Rattus norvegicus Usp28 (Ubiquitin carboxyl-terminal hydrolase 28)

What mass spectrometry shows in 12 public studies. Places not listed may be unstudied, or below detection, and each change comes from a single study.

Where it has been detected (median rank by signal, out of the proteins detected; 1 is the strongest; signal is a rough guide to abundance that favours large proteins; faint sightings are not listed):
• primitive heart tube — rank 1300 of 7100 (1 study)
• heart primordium — rank 1800 of 7200 (1 study)
• heart ventricle — rank 1200 of 2100 (1 study)
• Sertoli cells — rank 2400 of 4400 (1 study)
• right ventricle — rank 2800 of 5300 (1 study)
• left ventricle — rank 3000 of 5400 (1 study)
• cardiomyocytes — rank 2900 of 4700 (2 studies, 2600 to 3100)
• left atrium — rank 3200 of 5600 (1 study)
• heart — rank 3500 of 6500 (2 studies, 3200 to 3800)
• right atrium — rank 3300 of 5700 (1 study)
• testis — rank 3400 of 5600 (1 study)

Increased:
• doxorubicin vs saline, in hearts of young Sprague-Dawley rats, males and females pooled: 1.6-fold (n=6)
• 1 day of differentiation vs undifferentiated myoblasts, in membrane-enriched fraction of rat L6 myoblast cell line differentiated into myotubes: 1.5-fold (n=3)
• 3 days of differentiation vs undifferentiated myoblasts, in membrane-enriched fraction of rat L6 myoblast cell line differentiated into myotubes: 1.7-fold (n=3)
• 7-day myotubes vs undifferentiated myoblasts, in membrane-enriched fraction of rat L6 myoblast cell line differentiated into myotubes: 1.8-fold (n=3)

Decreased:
• Tbx18 transduction vs GFP transduction, in neonatal rat ventricular myocytes in culture: 1.8-fold (n=5)